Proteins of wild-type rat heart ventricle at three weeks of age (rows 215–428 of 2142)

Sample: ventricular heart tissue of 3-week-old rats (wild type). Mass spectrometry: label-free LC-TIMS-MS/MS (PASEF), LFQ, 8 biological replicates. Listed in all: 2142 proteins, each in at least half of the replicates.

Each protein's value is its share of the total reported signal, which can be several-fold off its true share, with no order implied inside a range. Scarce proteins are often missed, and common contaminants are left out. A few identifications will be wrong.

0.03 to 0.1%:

| gene | description |
| --- | --- |
| Aco1 | Cytoplasmic aconitate hydratase |
| Actr1a | Alpha-centractin |
| Aldh5a1 | Succinate-semialdehyde dehydrogenase, mitochondrial |
| Aldh9a1 | 4-trimethylaminobutyraldehyde dehydrogenase |
| Alox15 | Polyunsaturated fatty acid lipoxygenase ALOX15 |
| Ank3 | Ankyrin-3 |
| Apoa4 | Apolipoprotein A-IV |
| Apoe | Apolipoprotein E |
| Aprt | Adenine phosphoribosyltransferase |
| Atic | Bifunctional purine biosynthesis protein ATIC |
| Atp1b1 | Sodium/potassium-transporting ATPase subunit beta-1 |
| Atp5f1d | ATP synthase F(1) complex subunit delta, mitochondrial |
| Atp5mk | ATP synthase F(0) complex subunit k, mitochondrial |
| Bcam | Basal cell adhesion molecule |
| Bckdha | 2-oxoisovalerate dehydrogenase subunit alpha, mitochondrial |
| Bsg | Basigin |
| C1qbp | Complement component 1 Q subcomponent-binding protein, mitochondrial |
| Calm3/Calm2/Calm1 | Calmodulin-3 |
| Calr | Calreticulin |
| Canx | Calnexin |
| Cap1 | Adenylyl cyclase-associated protein 1 |
| Capza2 | F-actin-capping protein subunit alpha-2 |
| Capzb | F-actin-capping protein subunit beta |
| Cat | Catalase |
| Cavin2 | Caveolae-associated protein 2 |
| Cavin4 | Caveolae-associated protein 4 |
| Cct2 | T-complex protein 1 subunit beta |
| Cct3 | T-complex protein 1 subunit gamma |
| Cct4 | T-complex protein 1 subunit delta |
| Cct5 | T-complex protein 1 subunit epsilon |
| Cd36 | Platelet glycoprotein 4 |
| Cdh2 | Cadherin-2 |
| Cdk5rap1 | Mitochondrial tRNA methylthiotransferase CDK5RAP1 |
| Cfl1 | Cofilin-1 |
| Cisd1 | CDGSH iron-sulfur domain-containing protein 1 |
| Coq9 | Ubiquinone biosynthesis protein COQ9, mitochondrial |
| Ctsd | Cathepsin D |
| Cyb5r3 | NADH-cytochrome b5 reductase 3 |
| Dnm1l | Dynamin-1-like protein |
| Dpysl2 | Dihydropyrimidinase-related protein 2 |
| Dync1h1 | Cytoplasmic dynein 1 heavy chain 1 |
| Eef1d | Elongation factor 1-delta |
| Eef1g | Elongation factor 1-gamma |
| Eepd1 | Endonuclease/exonuclease/phosphatase family domain-containing protein 1 |
| Eif4a2 | Eukaryotic initiation factor 4A-II |
| Eif5a | Eukaryotic translation initiation factor 5A-1 |
| Ephx2 | Bifunctional epoxide hydrolase 2 |
| Fhl2 | Four and a half LIM domains protein 2 |
| Fis1 | Mitochondrial fission 1 protein |
| Flot2 | Flotillin-2 |
| Gdi2 | Rab GDP dissociation inhibitor beta |
| Gja1 | Gap junction alpha-1 protein |
| Gpx1 | Glutathione peroxidase 1 |
| Gsn | Gelsolin |
| Gulp1 | PTB domain-containing engulfment adapter protein 1 |
| H1-5 | Histone H1.5 |
| H2aj/H2ac25 | Histone H2A.J |
| Hibadh | 3-hydroxyisobutyrate dehydrogenase, mitochondrial |
| Hnrnpf | Heterogeneous nuclear ribonucleoprotein F |
| Hnrnpl | Heterogeneous nuclear ribonucleoprotein L |
| Hnrnpu | Heterogeneous nuclear ribonucleoprotein U |
| Hprt1 | Hypoxanthine-guanine phosphoribosyltransferase |
| Hsp90aa1 | Heat shock protein HSP 90-alpha |
| Hspa4 | Heat shock 70 kDa protein 4 |
| Hspb2 | Heat shock protein beta-2 |
| Hyou1 | Hypoxia up-regulated protein 1 |
| Idh3g | Isocitrate dehydrogenase [NAD] subunit gamma 1, mitochondrial |
| Ilk | Scaffold protein ILK |
| Itgb1 | Integrin beta-1 |
| Ivd | Isovaleryl-CoA dehydrogenase, mitochondrial |
| Kif5b | Kinesin-1 heavy chain |
| Lamb2 | Laminin subunit beta-2 |
| Letm1 | Mitochondrial proton/calcium exchanger protein |
| Lmnb1 | Lamin-B1 |
| Lonp1 | Lon protease homolog, mitochondrial |
| Lum | Lumican |
| Mccc1 | Methylcrotonoyl-CoA carboxylase subunit alpha, mitochondrial |
| Mif | Macrophage migration inhibitory factor |
| Mpst | 3-mercaptopyruvate sulfurtransferase |
| Mt-atp8 | ATP synthase F(0) complex subunit 8 |
| Mt-nd5 | NADH-ubiquinone oxidoreductase chain 5 |
| Mvp | Major vault protein |
| Myh3 | Myosin-3 |
| Mylk3 | Myosin light chain kinase 3 |
| Myo1c | Unconventional myosin-Ic |
| Nap1l4 | Nucleosome assembly protein 1-like 4 |
| Ncl | Nucleolin |
| Ndrg2 | Protein NDRG2 |
| Ndufa11 | NADH dehydrogenase [ubiquinone] 1 alpha subcomplex subunit 11 |
| Ndufa5 | NADH dehydrogenase [ubiquinone] 1 alpha subcomplex subunit 5 |
| Ndufs4 | NADH dehydrogenase [ubiquinone] iron-sulfur protein 4, mitochondrial |
| Nexn | Nexilin |
| Nit2 | Omega-amidase NIT2 |
| Opa1 | Dynamin-like GTPase OPA1, mitochondrial |
| P56571 | ES1 protein homolog, mitochondrial |
| Park7 | Parkinson disease protein 7 homolog |
| Pccb | Propionyl-CoA carboxylase beta chain, mitochondrial |
| Pcmt1 | Protein-L-isoaspartate(D-aspartate) O-methyltransferase |
| Pdia6 | Protein disulfide-isomerase A6 |
| Pdlim1 | PDZ and LIM domain protein 1 |
| Pfn1 | Profilin-1 |
| Pgam1 | Phosphoglycerate mutase 1 |
| Pgls | 6-phosphogluconolactonase |
| Pgrmc2 | Membrane-associated progesterone receptor component 2 |
| Pln | Phospholamban |
| Ppif | Peptidyl-prolyl cis-trans isomerase F, mitochondrial |
| Prdx1 | Peroxiredoxin-1 |
| Prkar1a | cAMP-dependent protein kinase type I-alpha regulatory subunit |
| Psma6 | Proteasome subunit alpha type-6 |
| Ptbp1 | Polypyrimidine tract-binding protein 1 |
| Ptgr1 | Prostaglandin reductase 1 |
| Ptgr2 | Prostaglandin reductase 2 |
| Rab11b/Rab11a | Ras-related protein Rab-11B |
| Rab1b | Ras-related protein Rab-1B |
| Rpl21 | Large ribosomal subunit protein eL21 |
| Rpl4 | Large ribosomal subunit protein uL4 |
| Rpl5 | Large ribosomal subunit protein uL18 |
| Rpl7a | Large ribosomal subunit protein eL8 |
| Rplp2 | Large ribosomal subunit protein P2 |
| Rps13 | Small ribosomal subunit protein uS15 |
| Rps16 | Small ribosomal subunit protein uS9 |
| Rps18 | Small ribosomal subunit protein uS13 |
| Rps3 | Small ribosomal subunit protein uS3 |
| Rps3a | Small ribosomal subunit protein eS1 |
| Rps4x | Small ribosomal subunit protein eS4 |
| Rps7 | Small ribosomal subunit protein eS7 |
| Rps9 | Small ribosomal subunit protein uS4 |
| Rtn4 | Reticulon-4 |
| Samm50 | Sorting and assembly machinery component 50 homolog |
| Sccpdh | Saccharopine dehydrogenase-like oxidoreductase |
| Selenbp1 | Methanethiol oxidase |
| Slc25a20 | Mitochondrial carnitine/acylcarnitine carrier protein |
| Sod1 | Superoxide dismutase [Cu-Zn] |
| Sod2 | Superoxide dismutase [Mn], mitochondrial |
| Sorbs2 | Sorbin and SH3 domain-containing protein 2 |
| Stip1 | Stress-induced-phosphoprotein 1 |
| Synpo2 | Synaptopodin-2 |
| Tagln2 | Transgelin-2 |
| Tcp1 | T-complex protein 1 subunit alpha |
| Tfrc | Transferrin receptor protein 1 |
| Timm13 | Mitochondrial import inner membrane translocase subunit Tim13 |
| Timm8a | Mitochondrial import inner membrane translocase subunit Tim8 A |
| Tmod1 | Tropomodulin-1 |
| Tmsb4x | Thymosin beta-4 |
| Tpm3 | Tropomyosin alpha-3 chain |
| Tpt1 | Translationally-controlled tumor protein |
| Trap1 | Heat shock protein 75 kDa, mitochondrial |
| Uqcrh | Cytochrome b-c1 complex subunit 6, mitochondrial |
| Uqcrq | Cytochrome b-c1 complex subunit 8 |
| Wdr1 | WD repeat-containing protein 1 |
| Ywhag | 14-3-3 protein gamma |
| Ywhah | 14-3-3 protein eta |
| Ywhaz | 14-3-3 protein zeta/delta |

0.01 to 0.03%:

| gene | name |
| --- | --- |
| Actg1 | Actin, cytoplasmic 2 |
| Actr3 | Actin-related protein 3 |
| Ak2 | Adenylate kinase 2, mitochondrial |
| Aldh7a1 | Alpha-aminoadipic semialdehyde dehydrogenase |
| Anxa3 | Annexin A3 |
| Ap2b1 | AP-2 complex subunit beta |
| Cand1 | Cullin-associated NEDD8-dissociated protein 1 |
| Clic4 | Chloride intracellular channel protein 4 |
| Cstb | Cystatin-B |
| Ctnnb1 | Catenin beta-1 |
| Dpysl3 | Dihydropyrimidinase-related protein 3 |
| Dynll2 | Dynein light chain 2, cytoplasmic |
| Eif3a | Eukaryotic translation initiation factor 3 subunit A |
| Fabp5 | Fatty acid-binding protein 5 |
| Fam162a | Protein FAM162A |
| Flot1 | Flotillin-1 |
| Gc | Vitamin D-binding protein |
| Gnai2 | Guanine nucleotide-binding protein G(i) subunit alpha-2 |
| Gstm2 | Glutathione S-transferase Mu 2 |
| Gstp1 | Glutathione S-transferase P |
| Hmgb1 | High mobility group protein B1 |
| Hmgcl | Hydroxymethylglutaryl-CoA lyase, mitochondrial |
| Hnrnpa3 | Heterogeneous nuclear ribonucleoprotein A3 |
| Hnrnph1 | Heterogeneous nuclear ribonucleoprotein H |
| Hpx | Hemopexin |
| Matr3 | Matrin-3 |
| Mpc2 | Mitochondrial pyruvate carrier 2 |
| Nceh1 | Neutral cholesterol ester hydrolase 1 |
| Ndufs6 | NADH dehydrogenase [ubiquinone] iron-sulfur protein 6, mitochondrial |
| Ndufv3 | NADH dehydrogenase [ubiquinone] flavoprotein 3, mitochondrial |
| Npm1 | Nucleophosmin |
| Ociad1 | OCIA domain-containing protein 1 |
| Pabpc1 | Polyadenylate-binding protein 1 |
| Pdk1 | [Pyruvate dehydrogenase (acetyl-transferring)] kinase isozyme 1, mitochondrial |
| Pdk2 | [Pyruvate dehydrogenase (acetyl-transferring)] kinase isozyme 2, mitochondrial |
| Pecr | Peroxisomal trans-2-enoyl-CoA reductase |
| Pmpcb | Mitochondrial-processing peptidase subunit beta |
| Psmc2 | 26S proteasome regulatory subunit 7 |
| Psmc3 | 26S proteasome regulatory subunit 6A |
| Psmc4 | 26S proteasome regulatory subunit 6B |
| Pyroxd2 | Pyridine nucleotide-disulfide oxidoreductase domain-containing protein 2 |
| Rab1A | Ras-related protein Rab-1A |
| Ran/Rasl2-9 | GTP-binding nuclear protein Ran |
| Rpl10a | Large ribosomal subunit protein uL1 |
| Rpl13 | Large ribosomal subunit protein eL13 |
| Rpl7 | Large ribosomal subunit protein uL30 |
| Rplp1 | Large ribosomal subunit protein P1 |
| Rpn1 | Dolichyl-diphosphooligosaccharide--protein glycosyltransferase subunit 1 |
| Rps17 | Small ribosomal subunit protein eS17 |
| Rps5 | Small ribosomal subunit protein uS7 |
| Rps6 | Small ribosomal subunit protein eS6 |
| Rps8 | Small ribosomal subunit protein eS8 |
| Scp2 | Sterol carrier protein 2 |
| Slc27a1 | Long-chain fatty acid transport protein 1 |
| Slc4a1 | Band 3 anion transport protein |
| Slmap | Sarcolemmal membrane-associated protein |
| Speg | Striated muscle-specific serine/threonine-protein kinase |
| Stam2 | Signal transducing adapter molecule 2 |
| Synpo | Synaptopodin |
| Tnni1 | Troponin I, slow skeletal muscle |
| Ywhab | 14-3-3 protein beta/alpha |